Acetyltransferase, GNAT family (SAUSA300_0785), Staphylococcus aureus [A0A0H2XEG8]

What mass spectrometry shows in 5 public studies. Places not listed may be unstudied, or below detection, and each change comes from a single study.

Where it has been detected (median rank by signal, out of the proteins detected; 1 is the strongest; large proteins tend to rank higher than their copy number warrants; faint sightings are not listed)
  cultured cells	no. 860 of 1500 (3 studies, 850 to 920)

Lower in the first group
  6 µM L15 (5 h) vs DMSO — Staphylococcus aureus USA300 Lac (JE2) cells — 3.6x (n=4)

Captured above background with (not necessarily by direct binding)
  PL10 probe enrichment vs DMSO — probe-labelled proteins enriched from live Staphylococcus aureus USA300 TnpdxS cells — 2.4x (n=3)